== Bos taurus NUDT9 protein (NUDT9) ==

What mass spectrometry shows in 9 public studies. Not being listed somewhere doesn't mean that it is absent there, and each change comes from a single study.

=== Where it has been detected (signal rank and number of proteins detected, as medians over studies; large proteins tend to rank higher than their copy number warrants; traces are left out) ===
testis | no. 1000 of 4400 (1 study)
sperm | no. 710 of 1700 (3 studies, 640 to 780)
arcuate nucleus | no. 1400 of 4300 (1 study)
submandibular gland | no. 1300 of 3100 (1 study)
anterior pituitary | no. 1600 of 3800 (1 study)
kidney | no. 2000 of 5200 (1 study)
myoblasts | no. 3000 of 4800 (1 study)

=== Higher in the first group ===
primary bovine myoblast lines derived from skeletal muscle and expanded in culture; conventional differentiation medium vs undifferentiated myoblasts in myoblast medium: 2.1x (n=2)